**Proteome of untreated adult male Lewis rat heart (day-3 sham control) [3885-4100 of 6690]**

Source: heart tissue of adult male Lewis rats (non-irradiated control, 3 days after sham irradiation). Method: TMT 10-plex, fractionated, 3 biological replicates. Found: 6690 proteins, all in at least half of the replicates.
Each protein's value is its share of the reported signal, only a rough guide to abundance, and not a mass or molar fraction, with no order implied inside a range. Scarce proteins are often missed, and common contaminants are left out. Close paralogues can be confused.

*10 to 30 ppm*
Abhd14b
Acbd6
Adss
Aifm2
Alg2
Ap1s2
Ap4e1
Apom
Arfgap1
Arl2
Arpin
Arrb1
B3gat3
BA1
Bcas3
C2cd2
Cadm3
Cant1
Ccdc43
Ccdc9
Cd2bp2
Cdc16
Cdc42ep4
Chchd7
Ciao1
Clec3b
Clr11
Cnot2
Coa5
Cog6
Commd2
Coro2b
Cpsf7
Crppa
Ctif
Ctsf
Cwc15
Dap
Ddx28
Deptor
Dlc1
Dock4
Dpy19l1
Dtd1
Efhd1
Efnb1
Egfr
Ei24
Eif4e3
Eloa
ENSRNOG00000070810
Entpd5
Etfrf1
Fam192a
Fam20b
Fam210b
Fam234b
Fam49a
Fam98b
Fbxl20
Fem1a
Fgfr1op2
Fggy
Fkbp2
Fmc1
Fnbp1l
Fndc3a
Frmd8
Fuca1
Gadd45gip1
Ganc
Gatad2b
Get4
Gfpt1
Gga2
Gigyf2
Gmds
Gosr2
Gtf2f2
Gusb
Hcls1
Hspbp1
Igfals
Igsf3
Impact
Inpp5k
Irf2bpl
Iws1
Kalrn
Kcnj11
Kif21a
Klhl42
Larp7
Letmd1
Lsm12
Maea
Mical2
Mocs2
Mre11
Mrpl23
Mrpl34
Mrps24
Mtr
Mtrf1
Mxra8
Myct1
Myl1
Naa10
Nasp
Ncdn
Ndc1
Ndrg1
Nelfb
Neu1
Nhlrc1
Nol3
Nop2
Ntan1
Nup188
Nup62
Nup88
Olfml1
Osgep
Ostf1
P01836 Ig kappa chain C region, A allele
Pak4
Palm2
Paxx
Pcdh7
Pdcd10
Pex5
Pggt1b
Pgrmc1
Pik3c2b
Pitpnm2
Pla2g16
Plod3
Pnpla7
Ppie
Ppp1r9b
Prex2
Prom1
Prpf4b
Prrc2b
Prss23
Ptbp3
Ptpn3
Ptpra
Pttg1ip
Q6P769 Nucleosome assembly protein 1-like 1
Q9JK93 Agrin
Rab13
Rab5a
Rad21
Rbbp9
Rbms2
Rdh11
Reep1
rGM2AP
Rictor
Rpap3
Rpusd4
Saraf
Sema7a
Sf1
Sh3bgrl
Shb
Shroom4
Sil1
Slain2
Slc25a16
Slc25a40
Slc25a44
Slc35b2
Slc4a7
Smyd5
Snap91
Sncg
Snrpg
Snx8
Spon1
Srgap2
Stam2
Stat2
Stat5b
Stk38
Stx17
Stx6
Tbc1d12
Tbc1d22a
Tbc1d5
Tbcc
Tbl1xr1
Thoc5
Tmem159
Tmem161a
Tmem223
Tor3a
Tpd52l1
Trip4
Tsta3
Tstd3
Tut7
Ubl5
Ubl7
Ubqln4
Uchl5
Uckl1
Ucp3
Virma
Vps53
Wdr33
Xpo4
Zdhhc17
Zfp326
Zyg11b